== Homo sapiens Propionyl-CoA carboxylase beta chain, mitochondrial (PCCB) (entries 1 to 265 of 795) ==

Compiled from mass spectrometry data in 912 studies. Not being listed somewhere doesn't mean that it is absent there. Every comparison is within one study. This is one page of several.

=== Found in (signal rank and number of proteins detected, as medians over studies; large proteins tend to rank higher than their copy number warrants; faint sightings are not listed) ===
- kidney tubules  no. 38 of 5000 (1 study)
- kidney tubulointerstitium  no. 140 of 6800 (1 study)
- kidney cortex  no. 170 of 4600 (2 studies, 97 to 250)
- kidney  no. 190 of 2700 (10 studies, middle half 140 to 230)
- primary hepatocytes  no. 310 of 4900 (3 studies, 300 to 520)
- adrenal gland  no. 350 of 6300 (3 studies, 300 to 450)
- bronchial epithelial cells  no. 290 of 3700 (1 study)
- right atrium  no. 340 of 5200 (2 studies, 340 to 350)
- tubulointerstitium  no. 170 of 1300 (1 study)
- left atrium  no. 370 of 5300 (1 study)
- SW1463 cells  no. 510 of 8600 (1 study)
- colon goblet cells  no. 450 of 6800 (1 study)
- hepatocytes  no. 360 of 3500 (7 studies, 250 to 620)
- adrenal medulla  no. 300 of 2400 (1 study)
- liver  no. 430 of 4700 (21 studies, middle half 360 to 470)
- JJN-3 cells  no. 590 of 8400 (1 study)
- proximal tubular epithelial cells  no. 530 of 6400 (1 study)
- mammary xenograft tumor (Homo sapiens with Mus musculus)  no. 620 of 8100 (1 study)
- prefrontal cortex  no. 650 of 8500 (1 study)
- heart left ventricle  no. 420 of 3100 (5 studies, 320 to 840)
- iPSC-derived cardioids  no. 520 of 4600 (1 study)
- left ventricle  no. 570 of 5000 (5 studies, 380 to 970)
- hepatocyte spheroids  no. 460 of 3200 (3 studies, 450 to 710)
- patient-derived tumoroids  no. 700 of 6600 (1 study)
- prostate cancer organoids  no. 730 of 7100 (1 study)
- liver spheroids  no. 540 of 3700 (2 studies, 420 to 660)
- colon mucosa  no. 570 of 3700 (4 studies, 410 to 820)
- HepaRG cells  no. 450 of 2200 (3 studies, 320 to 460)
- right ventricle myocardium  no. 490 of 2600 (1 study)
- left atrial appendage  no. 460 of 2200 (1 study)
- left ventricle myocardium  no. 520 of 2700 (2 studies, 470 to 570)
- jejunal enterocytes  no. 790 of 6200 (1 study)
- cerebellum  no. 620 of 3700 (5 studies, 330 to 950)
- endometrium  no. 640 of 4000 (1 study)
- retinal pigment epithelium  no. 880 of 7100 (1 study)
- heart  no. 550 of 2800 (5 studies, 390 to 1100)
- adipocytes  no. 640 of 3700 (2 studies, 460 to 830)
- transplanted colon organoids  no. 730 of 4700 (1 study)
- NCI-H660 cells  no. 1100 of 9500 (1 study)
- myocardium  no. 600 of 2800 (1 study)
- medulloblastoma  no. 1000 of 7700 (2 studies, 920 to 1100)
- choroid plexus organoids  no. 920 of 6300 (1 study)
- right atrial appendage  no. 730 of 3900 (1 study)
- occipital artery  no. 760 of 4200 (1 study)
- pheochromocytoma cells  no. 710 of 3600 (1 study)
- frontal cortex  no. 750 of 3900 (4 studies, 520 to 970)
- thoracic aorta  no. 1000 of 6800 (1 study)
- skin tumor  no. 1000 of 6500 (1 study)
- interventricular septum  no. 910 of 5400 (1 study)
- medulloblastoma tumor  no. 1100 of 8300 (1 study)
- substantia nigra  no. 890 of 5000 (2 studies, 590 to 1200)
- colon  no. 840 of 4300 (8 studies, middle half 810 to 1100)
- pancreatic stroma  no. 950 of 5300 (1 study)
- iPSC-derived dopaminergic neurons  no. 1200 of 8800 (1 study)
- temporal artery  no. 860 of 4200 (1 study)
- iPSC-derived cardiomyocytes  no. 1000 of 6000 (7 studies, 930 to 1500)
- D283 Med cells  no. 1300 of 9600 (1 study)
- pancreas  no. 920 of 4500 (5 studies, 550 to 950)
- occipital cortex  no. 850 of 3800 (1 study)
- iPSC-derived cardiac cells  no. 1200 of 6800 (1 study)
- colorectal adenoma  no. 1000 of 5200 (2 studies, 950 to 1100)
- brain  no. 970 of 4700 (5 studies, 620 to 1100)
- exocrine pancreas  no. 1100 of 5800 (2 studies, 950 to 1200)
- liver metastasis  no. 1200 of 7000 (1 study)
- prostate  no. 730 of 2500 (3 studies, 510 to 880)
- QH cells  no. 870 of 3500 (1 study)
- Purkinje cells  no. 850 of 3400 (1 study)
- Hep3B2.1-7 cells  no. 1200 of 6600 (1 study)
- parietal cortex  no. 900 of 3700 (1 study)
- prostate tumor orthograft (Homo sapiens with Mus musculus)  no. 810 of 3000 (1 study)
- iPSC-derived microglia  no. 1200 of 6500 (3 studies, 1200 to 2100)
- cerebral cortex  no. 1100 of 5500 (5 studies, 720 to 1300)
- iPSC-derived neuronal cells  no. 1300 of 7600 (1 study)
- sensorimotor cortex  no. 860 of 3200 (1 study)
- mobilized peripheral blood CD34+ cells  no. 1400 of 8300 (1 study)
- valve interstitial cells  no. 1300 of 7600 (1 study)
- brain parenchyma  no. 360 of 570 (1 study)
- neural stem cells  no. 1400 of 8400 (2 studies, 1000 to 1800)
- tumor  no. 1200 of 6200 (1 study)
- HBLAK cells  no. 760 of 2400 (1 study)
- hippocampus  no. 1000 of 4200 (3 studies, 780 to 1200)
- jejunal mucosa  no. 1200 of 6400 (1 study)
- stem cell-derived cardiomyocyte aggregates  no. 970 of 4000 (1 study)
- glomerulus  no. 830 of 2900 (2 studies, 680 to 990)
- iPSC-derived neural cells  no. 1400 of 8300 (1 study)
- induced hepatocytes  no. 1200 of 5900 (1 study)
- pancreatic neuroendocrine neoplasm  no. 1300 of 7000 (1 study)
- CA1 region of hippocampus  no. 1200 of 5300 (1 study)
- NCI-H292 cells  no. 720 of 2000 (1 study)
- glomeruli  no. 1000 of 4000 (2 studies, 990 to 1000)
- ovarian clear cell carcinoma cells  no. 1300 of 6100 (1 study)
- thyroid  no. 720 of 2000 (2 studies, 410 to 1000)
- liver microtissues  no. 580 of 1300 (1 study)
- induced neurons  no. 1300 of 6700 (4 studies, 930 to 2300)
- dentate gyrus  no. 1100 of 4900 (1 study)
- metastatic pancreatic ductal adenocarcinoma tumor  no. 1300 of 7000 (1 study)
- OVSAHO cells  no. 1100 of 5000 (1 study)
- iris  no. 850 of 2800 (1 study)
- cultured adipocytes  no. 1300 of 6000 (1 study)
- colon organoids  no. 1200 of 5400 (2 studies, 1100 to 1300)
- entorhinal cortex  no. 1200 of 4800 (1 study)
- HepAD38 cells  no. 1100 of 4400 (1 study)
- VL-17A cells  no. 1300 of 6100 (1 study)
- LGG275 astrocytoma cells  no. 1200 of 5300 (1 study)
- LS180 cells  no. 1800 of 11000 (1 study)
- differentiated neural progenitor cells  no. 1300 of 5900 (1 study)
- middle temporal gyrus  no. 970 of 3200 (1 study)
- BT12 cells  no. 830 of 2400 (1 study)
- MCF7-TR cells  no. 950 of 3100 (1 study)
- cultured breast cell line  no. 1400 of 6900 (1 study)
- meninges  no. 910 of 2800 (2 studies, 690 to 1100)
- visceral adipose tissue  no. 820 of 2300 (3 studies, 650 to 990)
- AMO-1 cells  no. 1300 of 5300 (1 study)
- iPSC-derived neurons  no. 1400 of 6800 (6 studies, 670 to 2200)
- temporal lobe  no. 1100 of 3800 (1 study)
- bladder cancer cell lines  no. 1200 of 4900 (1 study)
- PSN1 cells  no. 1700 of 8900 (1 study)
- brown adipocytes  no. 990 of 3100 (1 study)
- ileum  no. 1100 of 3500 (1 study)
- cerebral organoids  no. 1400 of 5700 (8 studies, middle half 950 to 1600)
- renal proximal tubular epithelial cells  no. 1600 of 7500 (1 study)
- exocrine pancreas parenchyma  no. 900 of 2500 (1 study)
- NCI-H929 cells  no. 1700 of 8500 (1 study)
- midbrain organoids  no. 1200 of 4400 (2 studies, 700 to 1700)
- ovarian carcinoma  no. 1200 of 4400 (1 study)
- pancreatic duct-like organoids  no. 1300 of 5200 (2 studies, 880 to 1800)
- MEG-01 cells  no. 1600 of 7300 (2 studies, 1300 to 1800)
- honeycomb cyst airway  no. 1100 of 3500 (1 study)
- jejunal enteroids  no. 1500 of 6700 (1 study)
- leukemic stem/progenitor cells  no. 1700 of 7800 (1 study)
- renal proximal tubular epithelial cells (Homo sapiens with BK polyomavirus)  no. 1600 of 7500 (1 study)
- temporal cortex  no. 1300 of 4800 (2 studies, 1200 to 1400)
- perirhinal cortex  no. 1300 of 4900 (1 study)
- LS1034 cells  no. 1700 of 7900 (1 study)
- cardiac organoids  no. 1400 of 5200 (2 studies, 840 to 1900)
- high-grade glioma  no. 1100 of 3500 (2 studies, 720 to 1500)
- dorsolateral prefrontal cortex  no. 1000 of 2800 (1 study)
- kidney tubular epithelial cells  no. 1800 of 9200 (1 study)
- cortical organoids  no. 1300 of 4900 (4 studies, 620 to 1700)
- thrombus  no. 930 of 2300 (1 study)
- carotid atherosclerotic plaque  no. 1300 of 4400 (1 study)
- brainstem  no. 1200 of 4000 (1 study)
- paraganglioma  no. 1200 of 3500 (1 study)
- gingival fibroblasts (Homo sapiens with Human alphaherpesvirus 1)  no. 1400 of 5200 (1 study)
- skeletal muscle fibers  no. 920 of 2200 (3 studies, 690 to 1000)
- VCaP cells  no. 1600 of 6300 (2 studies, 1400 to 1800)
- 3D bone model  no. 1100 of 3300 (1 study)
- pancreatic islets  no. 1400 of 4700 (3 studies, 870 to 2300)
- soleus muscle  no. 1400 of 4700 (2 studies, 810 to 1900)
- cerebellar cortex  no. 770 of 1500 (1 study)
- subcutaneous adipose tissue  no. 1100 of 3100 (4 studies, 670 to 1700)
- iPSC-derived cortical neurons  no. 1500 of 5500 (2 studies, 550 to 2400)
- craniopharyngioma  no. 1200 of 3600 (1 study)
- intestine  no. 1000 of 2600 (1 study)
- BT-474 cells  no. 1600 of 5800 (4 studies, 600 to 2200)
- KYSE-270 cells  no. 1900 of 8300 (1 study)
- thyroid gland  no. 1300 of 4000 (3 studies, 990 to 1600)
- LP-1 cells  no. 1900 of 8100 (1 study)
- iPSC-derived midbrain progenitor cells  no. 1700 of 6700 (1 study)
- AML blasts  no. 1600 of 5800 (2 studies, 740 to 2400)
- iPSC-derived astrocytes  no. 1700 of 6800 (4 studies, 1000 to 2800)
- pelvis  no. 1500 of 5400 (1 study)
- lung adenocarcinoma cells  no. 1800 of 7100 (2 studies, 1500 to 2000)
- medulla oblongata  no. 1100 of 2900 (1 study)
- glioblastoma cells  no. 1700 of 6800 (4 studies, 1500 to 2600)
- olfactory bulb  no. 1200 of 3000 (2 studies)
- embryonic stem cells  no. 1800 of 7100 (6 studies, 970 to 2300)
- white matter  no. 1300 of 3600 (3 studies, 660 to 1800)
- RT-112 cells  no. 1100 of 2600 (1 study)
- induced pluripotent stem cells  no. 1800 of 7300 (18 studies, middle half 1300 to 2800)
- TEX cells  no. 1800 of 6800 (1 study)
- colorectal tumor  no. 1400 of 4000 (5 studies, 1100 to 2000)
- HepG2 cells  no. 1700 of 6200 (19 studies, middle half 1200 to 2000)
- cardiac microtissue  no. 1200 of 3300 (1 study)
- urinary bladder  no. 1200 of 3100 (2 studies, 700 to 1700)
- colorectal cancer organoids  no. 1500 of 4600 (4 studies, 560 to 2000)
- LNCaP cells  no. 1700 of 6000 (7 studies, 630 to 2800)
- A549-ACE2 cells (Homo sapiens with Severe acute respiratory syndrome-related coronavirus)  no. 1700 of 5700 (1 study)
- differentiated neurons  no. 1300 of 3200 (1 study)
- blood platelets  no. 1300 of 3700 (2 studies, 1200 to 1500)
- peripheral blood AML blasts  no. 1700 of 5500 (1 study)
- hippocampal graft (Homo sapiens with Mus musculus)  no. 2000 of 7600 (1 study)
- brainstem organoids  no. 1200 of 3000 (1 study)
- synovial membrane  no. 1900 of 7000 (1 study)
- pancreatic β-like cell spheroids  no. 1100 of 2400 (1 study)
- peripheral blood leukocytes  no. 1500 of 4100 (1 study)
- Caco-2 cells  no. 1600 of 4900 (6 studies, 1100 to 3200)
- ascending colon  no. 1100 of 2300 (1 study)
- ovarian tumor  no. 2000 of 7300 (3 studies, 1400 to 2300)
- bile duct  no. 1600 of 4600 (1 study)
- duodenum  no. 790 of 1200 (1 study)
- KM12C cells  no. 1900 of 6800 (1 study)
- myospheres  no. 1100 of 2500 (1 study)
- iPSC-derived macrophages  no. 1600 of 4500 (4 studies, 1200 to 2200)
- bone marrow plasma cells  no. 1600 of 4900 (2 studies, 920 to 2300)
- vertebra  no. 1800 of 5700 (1 study)
- amygdala  no. 960 of 1700 (1 study)
- colon submucosa/wall  no. 1300 of 3000 (1 study)
- peripheral blood leukemia cells  no. 1800 of 5600 (3 studies, 1500 to 2100)
- KM12SM cells  no. 1900 of 6700 (1 study)
- ME-1 cells  no. 1800 of 5800 (1 study)
- stem cell-derived cerebral organoids  no. 1800 of 5600 (1 study)
- skin-derived mast cells  no. 1500 of 4100 (1 study)
- kidney organoids  no. 1600 of 4200 (1 study)
- intrahepatic cholangiocarcinoma cell lines  no. 1200 of 2700 (1 study)
- breast  no. 1200 of 2600 (5 studies, 730 to 1400)
- pluripotent stem cell-derived neurons  no. 1500 of 4100 (1 study)
- iPS cells  no. 1500 of 3800 (4 studies, 1100 to 3300)
- GSC456 glioblastoma stem cells  no. 2000 of 7000 (1 study)
- CD34+ hematopoietic stem/progenitor cells  no. 2000 of 7000 (1 study)
- skeletal muscle  no. 1200 of 2600 (12 studies, middle half 930 to 1400)
- motor cortex  no. 1400 of 3000 (1 study)
- breast tumor  no. 1600 of 4400 (6 studies, 540 to 2600)
- skull bone marrow  no. 1600 of 4300 (1 study)
- MCF10A cells  no. 2000 of 6300 (7 studies, 1500 to 3200)
- rectal cancer  no. 1600 of 4000 (1 study)
- NB1 cells  no. 2300 of 8300 (2 studies, 1700 to 2900)
- OPM-2 cells  no. 2300 of 8100 (1 study)
- proximal colon  no. 990 of 1600 (1 study)
- lung  no. 1800 of 5300 (6 studies, 1100 to 3400)
- TT cells  no. 2300 of 8100 (1 study)
- C3A cells  no. 1500 of 3400 (1 study)
- intestinal organoid monolayers (Homo sapiens with microbial community)  no. 2000 of 6300 (1 study)
- aortic smooth muscle cells  no. 1900 of 5300 (1 study)
- enteroids  no. 2000 of 6300 (1 study)
- pancreatic tumor epithelium  no. 1400 of 3200 (1 study)
- macrophages  no. 1500 of 3600 (2 studies, 1200 to 1900)
- pancreatic tumor  no. 2300 of 8200 (2 studies, 1700 to 3000)
- RC-K8 cells  no. 2300 of 7800 (1 study)
- microglia  no. 2200 of 7200 (1 study)
- type 1 skeletal muscle fibers  no. 1100 of 1900 (1 study)
- placenta barrier model  no. 2200 of 7000 (1 study)
- pericytes  no. 2100 of 6500 (1 study)
- brain organoids (Homo sapiens with Oropouche virus)  no. 1900 of 5200 (1 study)
- small airway  no. 1400 of 2600 (1 study)
- iPSC-derived midbrain dopaminergic neurons  no. 2200 of 6800 (2 studies, 2100 to 2300)
- H441 cells  no. 2300 of 7700 (2 studies, 2200 to 2500)
- MDA-MB-468 cells  no. 2100 of 6200 (4 studies, 1600 to 2700)
- NALM-6 cells  no. 2400 of 8100 (1 study)
- lentoid bodies  no. 2500 of 8700 (1 study)
- monocyte-derived macrophages  no. 2000 of 5700 (6 studies, 710 to 2900)
- A549 cells (Homo sapiens with Influenza A virus)  no. 2500 of 8800 (2 studies, 2000 to 3000)
- platelets  no. 1600 of 3500 (4 studies, 820 to 2000)
- skin mast cells  no. 1500 of 2900 (1 study)
- BE(2)-C cells  no. 2300 of 7400 (1 study)
- pelvis bone marrow  no. 2000 of 5500 (1 study)
- skull  no. 1800 of 4200 (2 studies, 1700 to 1800)
- pancreatic cancer cells  no. 2200 of 6300 (3 studies, 1200 to 3800)
- skeletal muscle myotubes  no. 1600 of 3400 (2 studies, 860 to 2300)
- pluripotent stem cells  no. 2100 of 5600 (1 study)
- testis  no. 1700 of 3900 (2 studies, 950 to 2500)
- Ewing sarcoma xenograft tumors (Homo sapiens with Mus musculus)  no. 2100 of 5600 (1 study)
- bronchoalveolar lavage fluid  no. 1900 of 4600 (1 study)
- esophagus  no. 2100 of 5800 (3 studies, 1300 to 3300)
- KBM-7 cells  no. 2400 of 7500 (1 study)
- type 2 skeletal muscle fibers  no. 1200 of 1900 (1 study)
- AML cells  no. 2100 of 5800 (4 studies, 1800 to 2900)
- chronic lymphocytic leukemia cells  no. 1700 of 3800 (3 studies, 1600 to 2600)
- nasal epithelium ALI culture (Homo sapiens with Severe acute respiratory syndrome coronavirus 2)  no. 1900 of 4300 (1 study)
- Flp-In T-REx 293 cells  no. 2600 of 8300 (1 study)
- neural progenitor cells  no. 2400 of 7300 (3 studies, 2400 to 2600)
- N/TERT-1 keratinocytes  no. 2400 of 6900 (1 study)
- pericytes (Homo sapiens with Severe acute respiratory syndrome coronavirus 2)  no. 2300 of 6500 (1 study)
- mitral valve  no. 1600 of 3000 (1 study)
- adipose tissue mast cells  no. 1600 of 3000 (1 study)